== ShKT domain-containing protein (CELE_T24B8.5) in Caenorhabditis elegans [Q22714] ==

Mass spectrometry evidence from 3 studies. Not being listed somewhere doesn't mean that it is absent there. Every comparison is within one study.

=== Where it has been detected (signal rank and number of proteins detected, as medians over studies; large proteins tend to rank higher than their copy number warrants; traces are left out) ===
* whole body; no. 1400 of 4900 (2 studies, 1300 to 1500)

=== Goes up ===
* UV-B (60 mJ/cm2, 6 h) vs mock treatment [whole L1 larvae of Caenorhabditis elegans (wild type N2)]: 7.6x (n=5)
* UV-B (60 mJ/cm2, 6 h) vs mock treatment [whole L1 larvae of Caenorhabditis elegans lin-52(n771) mutants]: 11x (n=5)